== Tyrosine-protein phosphatase non-receptor type 4 (PTPN4) in Homo sapiens ==

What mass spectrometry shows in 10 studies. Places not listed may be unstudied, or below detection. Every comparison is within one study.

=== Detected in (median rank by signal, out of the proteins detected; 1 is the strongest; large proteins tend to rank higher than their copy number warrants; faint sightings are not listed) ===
  temporal cortex; no. 1900 of 5300 (1 study)
  2-cell embryo; no. 3500 of 6100 (1 study)
  CD4+CCR6+ T cells; no. 3200 of 5000 (1 study)
  T cells; no. 3500 of 5100 (1 study)
  prefrontal cortex; no. 5200 of 8500 (1 study)

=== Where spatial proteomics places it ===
  mitochondrion (UniProt gives cell membrane and cytoplasm); NCI-H727 cells

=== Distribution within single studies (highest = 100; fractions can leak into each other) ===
  TALL-104 cells 100, ALL-SIL cells 45, DND-41 cells 43, COG-LL-332h cells 36, down to ALL-PO cells 16

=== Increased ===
  human A431 epidermoid carcinoma cells; gefitinib (48 h) vs untreated, both with control siRNA: 1.4× (n=3)
  H9 human embryonic stem cells differentiating into induced neurons by NGN2 induction; day 1 vs day 0 of neuronal differentiation: 1.4× (n=2)
  H9 human embryonic stem cells differentiating into induced neurons by NGN2 induction; day 2 vs day 0 of neuronal differentiation: 1.6× (n=2)
  H9 human embryonic stem cells differentiating into induced neurons by NGN2 induction; day 4 vs day 0 of neuronal differentiation: 2.5× (n=2)
  H9 human embryonic stem cells differentiating into induced neurons by NGN2 induction; day 6 vs day 0 of neuronal differentiation: 3× (n=2); this study has 3 more such comparisons

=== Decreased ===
  human induced pluripotent stem cells 201B7 vs human dermal fibroblasts HDF1388 in culture; iPSC 201B7 vs parental dermal fibroblasts: 2.9× (n=3)